# TGGT1_315270, Uncharacterized protein, Toxoplasma gondii

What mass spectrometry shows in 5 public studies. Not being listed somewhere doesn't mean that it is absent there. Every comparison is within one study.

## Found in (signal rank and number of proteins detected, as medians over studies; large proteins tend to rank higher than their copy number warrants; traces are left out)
- tachyzoites; #320 of 4400 (3 studies, 240 to 380)
- cultured cells; #340 of 2600 (1 study)

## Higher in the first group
- cultured human cells; Toxoplasma gondii infection vs uninfected: quantified only in infected (n=6)